== MYO1C – Myosin IC, Felis catus ==

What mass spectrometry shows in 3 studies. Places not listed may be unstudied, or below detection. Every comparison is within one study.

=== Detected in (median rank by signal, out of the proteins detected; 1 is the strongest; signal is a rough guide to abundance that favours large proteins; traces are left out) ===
adipose tissue  rank 45 of 350 (1 study)
renal medulla  rank 220 of 2400 (1 study)
renal cortex  rank 360 of 2600 (1 study)
connective tissue  rank 420 of 1800 (1 study)
oocytes  rank 1700 of 3200 (1 study)